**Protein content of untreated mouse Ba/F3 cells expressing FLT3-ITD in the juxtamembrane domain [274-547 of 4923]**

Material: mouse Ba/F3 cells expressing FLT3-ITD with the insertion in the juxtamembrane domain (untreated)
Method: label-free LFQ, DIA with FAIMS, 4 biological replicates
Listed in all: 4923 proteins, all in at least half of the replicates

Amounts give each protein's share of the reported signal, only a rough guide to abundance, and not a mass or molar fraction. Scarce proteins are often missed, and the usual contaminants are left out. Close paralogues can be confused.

| symbol | accession | protein name | amount (%) | seen in |
| --- | --- | --- | --- | --- |
| Prdx3 | P20108 | Thioredoxin-dependent peroxide reductase, mitochondrial | 0.073 | 4/4 |
| Atp1a1 | Q8VDN2 | Sodium/potassium-transporting ATPase subunit alpha-1 | 0.073 | 4/4 |
| Arpc2 | Q9CVB6 | Actin-related protein 2/3 complex subunit 2 | 0.072 | 4/4 |
| Eif3f | Q9DCH4 | Eukaryotic translation initiation factor 3 subunit F | 0.072 | 4/4 |
| Selenbp1/Selenbp2 | P17563 | Methanethiol oxidase | 0.072 | 4/4 |
| Eif2s3x/Eif2s3y | Q9Z0N1 | Eukaryotic translation initiation factor 2 subunit 3, X-linked | 0.071 | 4/4 |
| Lmnb1 | P14733 | Lamin-B1 | 0.071 | 4/4 |
| Etfb | Q9DCW4 | Electron transfer flavoprotein subunit beta | 0.071 | 4/4 |
| Csnk2a1 | Q60737 | Casein kinase II subunit alpha | 0.071 | 4/4 |
| Got2 | P05202 | Aspartate aminotransferase, mitochondrial | 0.071 | 4/4 |
| Cox4i1 | P19783 | Cytochrome c oxidase subunit 4 isoform 1, mitochondrial | 0.071 | 4/4 |
| Actn1 | Q7TPR4 | Alpha-actinin-1 | 0.07 | 4/4 |
| Ero1a | Q8R180 | ERO1-like protein alpha | 0.07 | 4/4 |
| Glo1 | Q9CPU0 | Lactoylglutathione lyase | 0.07 | 4/4 |
| Adsl | P54822 | Adenylosuccinate lyase | 0.07 | 4/4 |
| Fabp5 | Q05816 | Fatty acid-binding protein 5 | 0.07 | 4/4 |
| Fermt3 | Q8K1B8 | Fermitin family homolog 3 | 0.07 | 4/4 |
| Gmps | Q3THK7 | GMP synthase [glutamine-hydrolyzing] | 0.069 | 4/4 |
| Gspt1 | Q8R050 | Eukaryotic peptide chain release factor GTP-binding subunit ERF3A | 0.069 | 4/4 |
| Rhoa | Q9QUI0 | Transforming protein RhoA | 0.069 | 4/4 |
| Top2a | Q01320 | DNA topoisomerase 2-alpha | 0.069 | 4/4 |
| Sars1 | P26638 | Serine--tRNA ligase, cytoplasmic | 0.069 | 4/4 |
| Umps | P13439 | Uridine 5'-monophosphate synthase | 0.067 | 4/4 |
| Mthfd1 | Q922D8 | C-1-tetrahydrofolate synthase, cytoplasmic | 0.067 | 4/4 |
| Lrpprc | Q6PB66 | Leucine-rich PPR motif-containing protein, mitochondrial | 0.067 | 4/4 |
| Pdia4 | P08003 | Protein disulfide-isomerase A4 | 0.067 | 4/4 |
| Ftl1 | P29391 | Ferritin light chain 1 | 0.067 | 4/4 |
| Mcm3 | P25206 | DNA replication licensing factor MCM3 | 0.067 | 4/4 |
| Psma7 | Q9Z2U0 | Proteasome subunit alpha type-7 | 0.067 | 4/4 |
| Hk1 | P17710 | Hexokinase-1 | 0.067 | 4/4 |
| Rps6 | P62754 | Small ribosomal subunit protein eS6 | 0.066 | 4/4 |
| Ddb1 | Q3U1J4 | DNA damage-binding protein 1 | 0.066 | 4/4 |
| St13 | Q99L47 | Hsc70-interacting protein | 0.066 | 4/4 |
| Srsf7 | Q8BL97 | Serine/arginine-rich splicing factor 7 | 0.066 | 4/4 |
| Park7 | Q99LX0 | Parkinson disease protein 7 homolog | 0.066 | 4/4 |
| Nedd4 | P46935 | E3 ubiquitin-protein ligase NEDD4 | 0.065 | 4/4 |
| Hdlbp | Q8VDJ3 | Vigilin | 0.065 | 4/4 |
| Top2b | Q64511 | DNA topoisomerase 2-beta | 0.065 | 4/4 |
| Hadha | Q8BMS1 | Trifunctional enzyme subunit alpha, mitochondrial | 0.064 | 4/4 |
| Copa | Q8CIE6 | Coatomer subunit alpha | 0.064 | 4/4 |
| Phb2 | O35129 | Prohibitin-2 | 0.064 | 4/4 |
| Rpl22 | P67984 | Large ribosomal subunit protein eL22 | 0.064 | 4/4 |
| Apex1 | P28352 | DNA repair nuclease/redox regulator APEX1 | 0.063 | 4/4 |
| Nsun2 | Q1HFZ0 | RNA cytosine C(5)-methyltransferase NSUN2 | 0.063 | 4/4 |
| Bub3 | Q9WVA3 | Mitotic checkpoint protein BUB3 | 0.063 | 4/4 |
| Nop58 | Q6DFW4 | Nucleolar protein 58 | 0.063 | 4/4 |
| Psmd11 | Q8BG32 | 26S proteasome non-ATPase regulatory subunit 11 | 0.062 | 4/4 |
| Arpc4 | P59999 | Actin-related protein 2/3 complex subunit 4 | 0.062 | 4/4 |
| Slc2a3 | P32037 | Solute carrier family 2, facilitated glucose transporter member 3 | 0.062 | 4/4 |
| Hprt1 | P00493 | Hypoxanthine-guanine phosphoribosyltransferase | 0.062 | 4/4 |
| Clic1 | Q9Z1Q5 | Chloride intracellular channel protein 1 | 0.062 | 4/4 |
| Gcn1 | E9PVA8 | Stalled ribosome sensor GCN1 | 0.061 | 4/4 |
| Ccar1 | Q8CH18 | Cell division cycle and apoptosis regulator protein 1 | 0.061 | 4/4 |
| Ppid | Q9CR16 | Peptidyl-prolyl cis-trans isomerase D | 0.061 | 4/4 |
| Arpc1b | Q9WV32 | Actin-related protein 2/3 complex subunit 1B | 0.061 | 4/4 |
| Eftud2 | O08810 | 116 kDa U5 small nuclear ribonucleoprotein component | 0.06 | 4/4 |
| Sdha | Q8K2B3 | Succinate dehydrogenase [ubiquinone] flavoprotein subunit, mitochondrial | 0.06 | 4/4 |
| Anxa5 | P48036 | Annexin A5 | 0.06 | 4/4 |
| Acaca | Q5SWU9 | Acetyl-CoA carboxylase 1 | 0.06 | 4/4 |
| Capza2 | P47754 | F-actin-capping protein subunit alpha-2 | 0.06 | 4/4 |
| Trap1 | Q9CQN1 | Heat shock protein 75 kDa, mitochondrial | 0.06 | 4/4 |
| Rpl12 | P35979 | Large ribosomal subunit protein uL11 | 0.06 | 4/4 |
| Gstp1/Gstp2 | P19157 | Glutathione S-transferase P 1 | 0.06 | 4/4 |
| Abracl | Q4KML4 | Costars family protein ABRACL | 0.06 | 3/4 |
| Mdh1 | P14152 | Malate dehydrogenase, cytoplasmic | 0.059 | 4/4 |
| Me2 | Q99KE1 | NAD-dependent malic enzyme, mitochondrial | 0.059 | 4/4 |
| Sf3b2 | Q3UJB0 | Splicing factor 3B subunit 2 | 0.059 | 4/4 |
| Lyar | Q08288 | Cell growth-regulating nucleolar protein | 0.058 | 4/4 |
| Mki67 | E9PVX6 | Proliferation marker protein Ki-67 | 0.058 | 4/4 |
| Psme1 | P97371 | Proteasome activator complex subunit 1 | 0.058 | 4/4 |
| Xpo1 | Q6P5F9 | Exportin-1 | 0.058 | 4/4 |
| Ddx1 | Q91VR5 | ATP-dependent RNA helicase DDX1 | 0.057 | 4/4 |
| Actr2 | P61161 | Actin-related protein 2 | 0.057 | 4/4 |
| Upf1 | Q9EPU0 | Regulator of nonsense transcripts 1 | 0.057 | 4/4 |
| Ssb | P32067 | Lupus La protein homolog | 0.057 | 4/4 |
| Srm | Q64674 | Spermidine synthase | 0.057 | 4/4 |
| Mcm7 | Q61881 | DNA replication licensing factor MCM7 | 0.057 | 4/4 |
| Arf1/Arf3 | P84078 | ADP-ribosylation factor 1 | 0.057 | 4/4 |
| Farsb | Q9WUA2 | Phenylalanine--tRNA ligase beta subunit | 0.056 | 4/4 |
| Pds5a | Q6A026 | Sister chromatid cohesion protein PDS5 homolog A | 0.056 | 4/4 |
| Slc25a3 | Q8VEM8 | Solute carrier family 25 member 3 | 0.056 | 4/4 |
| S100a8 | P27005 | Protein S100-A8 | 0.056 | 4/4 |
| Mcm4 | P49717 | DNA replication licensing factor MCM4 | 0.056 | 4/4 |
| Capzb | P47757 | F-actin-capping protein subunit beta | 0.056 | 4/4 |
| Mcm5 | P49718 | DNA replication licensing factor MCM5 | 0.056 | 4/4 |
| Abce1 | P61222 | ATP-binding cassette sub-family E member 1 | 0.056 | 4/4 |
| Glud1 | P26443 | Glutamate dehydrogenase 1, mitochondrial | 0.056 | 4/4 |
| Dnmt1 | P13864 | DNA (cytosine-5)-methyltransferase 1 | 0.055 | 4/4 |
| Mogs | Q80UM7 | Mannosyl-oligosaccharide glucosidase | 0.055 | 4/4 |
| Glrx3 | Q9CQM9 | Glutaredoxin-3 | 0.055 | 4/4 |
| Prep | Q9QUR6 | Prolyl endopeptidase | 0.055 | 4/4 |
| Ranbp1 | P34022 | Ran-specific GTPase-activating protein | 0.055 | 4/4 |
| Ruvbl2 | Q9WTM5 | RuvB-like 2 | 0.054 | 4/4 |
| Cox6a1 | P43024 | Cytochrome c oxidase subunit 6A1, mitochondrial | 0.054 | 4/4 |
| Lman2 | Q9DBH5 | Vesicular integral-membrane protein VIP36 | 0.054 | 4/4 |
| Rps8 | P62242 | Small ribosomal subunit protein eS8 | 0.053 | 4/4 |
| Fh | P97807 | Fumarate hydratase, mitochondrial | 0.053 | 4/4 |
| Psmd1 | Q3TXS7 | 26S proteasome non-ATPase regulatory subunit 1 | 0.053 | 4/4 |
| Got1 | P05201 | Aspartate aminotransferase, cytoplasmic | 0.053 | 4/4 |
| Pdcd11 | Q6NS46 | Protein RRP5 homolog | 0.053 | 4/4 |
| Cacybp | Q9CXW3 | Calcyclin-binding protein | 0.053 | 4/4 |
| Capza1 | P47753 | F-actin-capping protein subunit alpha-1 | 0.053 | 4/4 |
| Vps35 | Q9EQH3 | Vacuolar protein sorting-associated protein 35 | 0.053 | 4/4 |
| Ppa1 | Q9D819 | Inorganic pyrophosphatase | 0.053 | 4/4 |
| Tufm | Q8BFR5 | Elongation factor Tu, mitochondrial | 0.053 | 4/4 |
| Asns | Q61024 | Asparagine synthetase [glutamine-hydrolyzing] | 0.052 | 4/4 |
| Ilf3 | Q9Z1X4 | Interleukin enhancer-binding factor 3 | 0.052 | 4/4 |
| Smarcc1 | P97496 | SWI/SNF complex subunit SMARCC1 | 0.052 | 4/4 |
| Tpp2 | Q64514 | Tripeptidyl-peptidase 2 | 0.052 | 4/4 |
| Pdcd6ip | Q9WU78 | Programmed cell death 6-interacting protein | 0.052 | 4/4 |
| Eif2s1 | Q6ZWX6 | Eukaryotic translation initiation factor 2 subunit 1 | 0.052 | 4/4 |
| Psmc4 | P54775 | 26S proteasome regulatory subunit 6B | 0.052 | 4/4 |
| Csde1 | Q91W50 | Cold shock domain-containing protein E1 | 0.052 | 4/4 |
| Mcm2 | P97310 | DNA replication licensing factor MCM2 | 0.052 | 4/4 |
| Ola1 | Q9CZ30 | Obg-like ATPase 1 | 0.052 | 4/4 |
| Ecpas | Q6PDI5 | Proteasome adapter and scaffold protein ECM29 | 0.052 | 4/4 |
| Akr1b1 | P45376 | Aldo-keto reductase family 1 member B1 | 0.052 | 4/4 |
| Rpl23 | P62830 | Large ribosomal subunit protein uL14 | 0.052 | 4/4 |
| Etfa | Q99LC5 | Electron transfer flavoprotein subunit alpha, mitochondrial | 0.051 | 4/4 |
| Eif3h | Q91WK2 | Eukaryotic translation initiation factor 3 subunit H | 0.051 | 4/4 |
| Uqcrc1 | Q9CZ13 | Cytochrome b-c1 complex subunit 1, mitochondrial | 0.051 | 4/4 |
| Khsrp | Q3U0V1 | Far upstream element-binding protein 2 | 0.051 | 4/4 |
| Sf3a1 | Q8K4Z5 | Splicing factor 3A subunit 1 | 0.051 | 4/4 |
| Hyou1 | Q9JKR6 | Hypoxia up-regulated protein 1 | 0.051 | 4/4 |
| Hsph1 | Q61699 | Heat shock protein 105 kDa | 0.051 | 4/4 |
| Hadhb | Q99JY0 | Trifunctional enzyme subunit beta, mitochondrial | 0.05 | 4/4 |
| Rpl27a | P14115 | Large ribosomal subunit protein uL15 | 0.05 | 4/4 |
| Immt | Q8CAQ8 | MICOS complex subunit Mic60 | 0.05 | 4/4 |
| Lonp1 | Q8CGK3 | Lon protease homolog, mitochondrial | 0.05 | 4/4 |
| Paics | Q9DCL9 | Bifunctional phosphoribosylaminoimidazole carboxylase/phosphoribosylaminoimidazole succinocarboxamide synthetase | 0.05 | 4/4 |
| Cstdc5 | Q497J0 | Cystatin domain containing 5 | 0.05 | 4/4 |
| Myl12a | Q6ZWQ9 | Myosin, light chain 12A, regulatory, non-sarcomeric | 0.05 | 4/4 |
| Smc3 | Q9CW03 | Structural maintenance of chromosomes protein 3 | 0.05 | 4/4 |
| Psmc6 | P62334 | 26S proteasome regulatory subunit 10B | 0.05 | 4/4 |
| Pgls | Q9CQ60 | 6-phosphogluconolactonase | 0.05 | 4/4 |
| Bsg | P18572 | Basigin | 0.049 | 4/4 |
| Aldh2 | P47738 | Aldehyde dehydrogenase, mitochondrial | 0.049 | 4/4 |
| H2az2/H2az1 | Q3THW5 | Histone H2A.V | 0.049 | 4/4 |
| Rpl22l1 | Q9D7S7 | Ribosomal protein eL22-like 1 | 0.049 | 3/4 |
| Hnrnpc | Q9Z204 | Heterogeneous nuclear ribonucleoproteins C1/C2 | 0.049 | 4/4 |
| Dkc1 | Q9ESX5 | H/ACA ribonucleoprotein complex subunit DKC1 | 0.049 | 4/4 |
| Oat | P29758 | Ornithine aminotransferase, mitochondrial | 0.049 | 4/4 |
| Rpl36 | P47964 | Large ribosomal subunit protein eL36 | 0.049 | 4/4 |
| Rpl35a | O55142 | Large ribosomal subunit protein eL33 | 0.049 | 4/4 |
| Naca | P70670 | Nascent polypeptide-associated complex subunit alpha, muscle-specific form | 0.049 | 4/4 |
| Ahsa1 | Q8BK64 | Activator of 90 kDa heat shock protein ATPase homolog 1 | 0.049 | 4/4 |
| Heatr1 | G3X9B1 | HEAT repeat-containing protein 1 | 0.048 | 4/4 |
| Farsa | Q8C0C7 | Phenylalanine--tRNA ligase alpha subunit | 0.048 | 4/4 |
| Tsn | Q62348 | Translin | 0.048 | 4/4 |
| Nutf2 | P61971 | Nuclear transport factor 2 | 0.048 | 4/4 |
| Ncapd2 | Q8K2Z4 | Condensin complex subunit 1 | 0.048 | 4/4 |
| Nudt5 | Q9JKX6 | ADP-sugar pyrophosphatase | 0.048 | 4/4 |
| Psmc1 | P62192 | 26S proteasome regulatory subunit 4 | 0.048 | 4/4 |
| Rac2 | Q05144 | Ras-related C3 botulinum toxin substrate 2 | 0.048 | 4/4 |
| Lman1 | Q9D0F3 | Protein ERGIC-53 | 0.048 | 4/4 |
| Ptprc | P06800 | Receptor-type tyrosine-protein phosphatase C | 0.048 | 4/4 |
| Galk1 | Q9R0N0 | Galactokinase | 0.047 | 4/4 |
| Psmc3 | O88685 | 26S proteasome regulatory subunit 6A | 0.047 | 4/4 |
| Rpl34 | Q9D1R9 | Large ribosomal subunit protein eL34 | 0.047 | 4/4 |
| Top1 | Q04750 | DNA topoisomerase 1 | 0.047 | 4/4 |
| Naa15 | Q80UM3 | N-alpha-acetyltransferase 15, NatA auxiliary subunit | 0.047 | 4/4 |
| Nop56 | Q9D6Z1 | Nucleolar protein 56 | 0.047 | 4/4 |
| Srsf1 | Q6PDM2 | Serine/arginine-rich splicing factor 1 | 0.046 | 4/4 |
| Rpl28 | P41105 | Large ribosomal subunit protein eL28 | 0.046 | 4/4 |
| Smc1a | Q9CU62 | Structural maintenance of chromosomes protein 1A | 0.046 | 4/4 |
| G6pdx | Q00612 | Glucose-6-phosphate 1-dehydrogenase X | 0.046 | 4/4 |
| Septin7 | O55131 | Septin-7 | 0.046 | 4/4 |
| Eif5b | Q05D44 | Eukaryotic translation initiation factor 5B | 0.046 | 4/4 |
| Copb2 | O55029 | Coatomer subunit beta' | 0.046 | 4/4 |
| Caprin1 | Q60865 | Caprin-1 | 0.046 | 4/4 |
| Ube2i | P63280 | SUMO-conjugating enzyme UBC9 | 0.045 | 4/4 |
| Rpn2 | Q9DBG6 | Dolichyl-diphosphooligosaccharide--protein glycosyltransferase subunit 2 | 0.045 | 4/4 |
| Snrnp40 | Q6PE01 | U5 small nuclear ribonucleoprotein 40 kDa protein | 0.045 | 4/4 |
| Strap | Q9Z1Z2 | Serine-threonine kinase receptor-associated protein | 0.045 | 4/4 |
| Hars1 | Q61035 | Histidine--tRNA ligase, cytoplasmic | 0.045 | 4/4 |
| Rpl21 | O09167 | Large ribosomal subunit protein eL21 | 0.045 | 4/4 |
| Rpl32 | P62911 | Large ribosomal subunit protein eL32 | 0.045 | 4/4 |
| Abcf2 | Q99LE6 | ATP-binding cassette sub-family F member 2 | 0.045 | 4/4 |
| Psmd7 | P26516 | 26S proteasome non-ATPase regulatory subunit 7 | 0.045 | 4/4 |
| Rcc1 | Q8VE37 | Regulator of chromosome condensation | 0.045 | 4/4 |
| Ostf1 | Q62422 | Osteoclast-stimulating factor 1 | 0.045 | 4/4 |
| Mat2a | Q3THS6 | S-adenosylmethionine synthase isoform type-2 | 0.045 | 4/4 |
| Aimp1 | P31230 | Aminoacyl tRNA synthase complex-interacting multifunctional protein 1 | 0.045 | 4/4 |
| Rps27a/Uba52/Ubb/… | P62983 | Ubiquitin-ribosomal protein eS31 fusion protein | 0.045 | 4/4 |
| Septin9 | Q80UG5 | Septin-9 | 0.044 | 4/4 |
| Huwe1 | Q7TMY8 | E3 ubiquitin-protein ligase HUWE1 | 0.044 | 4/4 |
| Nars1 | Q8BP47 | Asparagine--tRNA ligase, cytoplasmic | 0.044 | 4/4 |
| Ranbp2 | Q9ERU9 | E3 SUMO-protein ligase RanBP2 | 0.044 | 4/4 |
| Supt16h | Q920B9 | FACT complex subunit SPT16 | 0.044 | 4/4 |
| Smchd1 | Q6P5D8 | Structural maintenance of chromosomes flexible hinge domain-containing protein 1 | 0.044 | 4/4 |
| Rpl13a | P19253 | Large ribosomal subunit protein uL13 | 0.044 | 4/4 |
| Ak2 | Q9WTP6 | Adenylate kinase 2, mitochondrial | 0.044 | 4/4 |
| Arhgdia | Q99PT1 | Rho GDP-dissociation inhibitor 1 | 0.043 | 4/4 |
| Fubp1 | Q3TUE1 | Far upstream element-binding protein 1 | 0.043 | 4/4 |
| Matr3 | Q8K310 | Matrin-3 | 0.043 | 4/4 |
| Glod4 | Q9CPV4 | Glyoxalase domain-containing protein 4 | 0.043 | 4/4 |
| Yars1 | Q91WQ3 | Tyrosine--tRNA ligase, cytoplasmic | 0.043 | 4/4 |
| Srp68 | Q8BMA6 | Signal recognition particle subunit SRP68 | 0.043 | 4/4 |
| Ddx17 | Q501J6 | Probable ATP-dependent RNA helicase DDX17 | 0.043 | 4/4 |
| Dock8 | Q8C147 | Dedicator of cytokinesis protein 8 | 0.043 | 4/4 |
| Parp1 | P11103 | Poly [ADP-ribose] polymerase 1 | 0.043 | 4/4 |
| Smarca5 | Q91ZW3 | SWI/SNF-related matrix-associated actin-dependent regulator of chromatin subfamily A member 5 | 0.043 | 4/4 |
| Gnai2 | P08752 | Guanine nucleotide-binding protein G(i) subunit alpha-2 | 0.043 | 4/4 |
| Plcg2 | Q8CIH5 | 1-phosphatidylinositol 4,5-bisphosphate phosphodiesterase gamma-2 | 0.043 | 4/4 |
| Uggt1 | Q6P5E4 | UDP-glucose:glycoprotein glucosyltransferase 1 | 0.042 | 4/4 |
| Fam162a | Q9D6U8 | Protein FAM162A | 0.042 | 4/4 |
| Anxa6 | F8WIT2 | Annexin | 0.042 | 4/4 |
| Mapk1 | P63085 | Mitogen-activated protein kinase 1 | 0.042 | 4/4 |
| Nasp | Q99MD9 | Nuclear autoantigenic sperm protein | 0.042 | 4/4 |
| Sae1 | Q9R1T2 | SUMO-activating enzyme subunit 1 | 0.042 | 4/4 |
| Psmc2 | P46471 | 26S proteasome regulatory subunit 7 | 0.042 | 4/4 |
| Aifm1 | Q9Z0X1 | Apoptosis-inducing factor 1, mitochondrial | 0.042 | 4/4 |
| Tpr | F6ZDS4 | Nucleoprotein TPR | 0.042 | 4/4 |
| Ewsr1 | Q61545 | RNA-binding protein EWS | 0.041 | 4/4 |
| Fen1 | P39749 | Flap endonuclease 1 | 0.041 | 4/4 |
| Cdk1 | P11440 | Cyclin-dependent kinase 1 | 0.041 | 4/4 |
| Atl3 | Q91YH5 | Atlastin-3 | 0.041 | 4/4 |
| Lap3 | Q9CPY7 | Cytosol aminopeptidase | 0.041 | 4/4 |
| Ctps1 | P70698 | CTP synthase 1 | 0.041 | 4/4 |
| Dut | Q9CQ43 | Deoxyuridine 5'-triphosphate nucleotidohydrolase | 0.041 | 4/4 |
| Dock2 | Q8C3J5 | Dedicator of cytokinesis protein 2 | 0.041 | 4/4 |
| Rad23b | P54728 | UV excision repair protein RAD23 homolog B | 0.041 | 4/4 |
| Arcn1 | Q5XJY5 | Coatomer subunit delta | 0.041 | 4/4 |
| Cyrib | Q921M7 | CYFIP-related Rac1 interactor B | 0.04 | 4/4 |
| Rsl1d1 | Q8BVY0 | Ribosomal L1 domain-containing protein 1 | 0.04 | 4/4 |
| Srsf3 | P84104 | Serine/arginine-rich splicing factor 3 | 0.04 | 4/4 |
| Snu13 | Q9D0T1 | NHP2-like protein 1 | 0.04 | 4/4 |
| Psma3 | O70435 | Proteasome subunit alpha type-3 | 0.04 | 4/4 |
| Ddost | O54734 | Dolichyl-diphosphooligosaccharide--protein glycosyltransferase 48 kDa subunit | 0.039 | 4/4 |
| Psmd13 | Q9WVJ2 | 26S proteasome non-ATPase regulatory subunit 13 | 0.039 | 4/4 |
| Ssrp1 | Q08943 | FACT complex subunit SSRP1 | 0.039 | 4/4 |
| Ap1b1 | O35643 | AP-1 complex subunit beta-1 | 0.039 | 4/4 |
| Vcl | Q64727 | Vinculin | 0.039 | 4/4 |
| Prrc2c | Q3TLH4 | Protein PRRC2C | 0.039 | 4/4 |
| Dnaja1 | P63037 | DnaJ homolog subfamily A member 1 | 0.039 | 4/4 |
| Tars1 | Q9D0R2 | Threonine--tRNA ligase 1, cytoplasmic | 0.039 | 4/4 |
| Anp32a | O35381 | Acidic leucine-rich nuclear phosphoprotein 32 family member A | 0.039 | 4/4 |
| Cdc42 | P60766 | Cell division control protein 42 homolog | 0.039 | 4/4 |
| Rpl31 | P62900 | Large ribosomal subunit protein eL31 | 0.038 | 2/4 |
| Sept2 | E9Q3V6 |  | 0.038 | 4/4 |
| Mtpn | P62774 | Myotrophin | 0.038 | 4/4 |
| Psmd3 | P14685 | 26S proteasome non-ATPase regulatory subunit 3 | 0.038 | 4/4 |
| Por | P37040 | NADPH--cytochrome P450 reductase | 0.038 | 4/4 |
| Psmd6 | Q99JI4 | 26S proteasome non-ATPase regulatory subunit 6 | 0.038 | 4/4 |
| Idh3b | Q91VA7 | Isocitrate dehydrogenase | 0.038 | 4/4 |
| Snrpd3 | P62320 | Small nuclear ribonucleoprotein Sm D3 | 0.038 | 4/4 |
| Alyref | O08583 | THO complex subunit 4 | 0.037 | 4/4 |
| Eif3d | O70194 | Eukaryotic translation initiation factor 3 subunit D | 0.037 | 4/4 |
| Pola2 | P33611 | DNA polymerase alpha subunit B | 0.037 | 4/4 |
| Isyna1 | Q9JHU9 | Inositol-3-phosphate synthase 1 | 0.037 | 4/4 |
| Calu | Q6XLQ8 | Calumenin | 0.037 | 4/4 |
| Nudc | O35685 | Nuclear migration protein nudC | 0.037 | 4/4 |
| Nampt | Q99KQ4 | Nicotinamide phosphoribosyltransferase | 0.037 | 4/4 |
| Ddx6 | P54823 | Probable ATP-dependent RNA helicase DDX6 | 0.037 | 4/4 |
| Pck2 | Q8BH04 | Phosphoenolpyruvate carboxykinase [GTP], mitochondrial | 0.037 | 4/4 |
| Atp2a2 | O55143 | Sarcoplasmic/endoplasmic reticulum calcium ATPase 2 | 0.037 | 4/4 |
| P4ha1 | Q60715 | Prolyl 4-hydroxylase subunit alpha-1 | 0.037 | 4/4 |
| Mdn1 | A2ANY6 | Midasin | 0.037 | 4/4 |
| S100a4 | P07091 | Protein S100-A4 | 0.037 | 4/4 |
| Thrap3 | Q569Z6 | Thyroid hormone receptor-associated protein 3 | 0.036 | 4/4 |
| Ybx1 | P62960 | Y-box-binding protein 1 | 0.036 | 4/4 |
| Tmpo | Q61033 | Lamina-associated polypeptide 2, isoforms alpha/zeta | 0.036 | 4/4 |
| Nucb1 | Q02819 | Nucleobindin-1 | 0.036 | 4/4 |
| Slk | O54988 | STE20-like serine/threonine-protein kinase | 0.036 | 4/4 |
| Rrbp1 | Q99PL5 | Ribosome-binding protein 1 | 0.036 | 4/4 |
| Rrp12 | Q6P5B0 | RRP12-like protein | 0.036 | 4/4 |
| Septin11 | Q8C1B7 | Septin-11 | 0.036 | 4/4 |
| Rrm1 | P07742 | Ribonucleoside-diphosphate reductase large subunit | 0.036 | 4/4 |
| Vdac2 | Q60930 | Non-selective voltage-gated ion channel VDAC2 | 0.036 | 4/4 |
| Bop1 | P97452 | Ribosome biogenesis protein BOP1 | 0.036 | 4/4 |
| Usp5 | P56399 | Ubiquitin carboxyl-terminal hydrolase 5 | 0.036 | 4/4 |
| Cs | Q9CZU6 | Citrate synthase, mitochondrial | 0.035 | 4/4 |
| Smc2 | Q8CG48 | Structural maintenance of chromosomes protein 2 | 0.035 | 4/4 |
| Dpysl2 | O08553 | Dihydropyrimidinase-related protein 2 | 0.035 | 4/4 |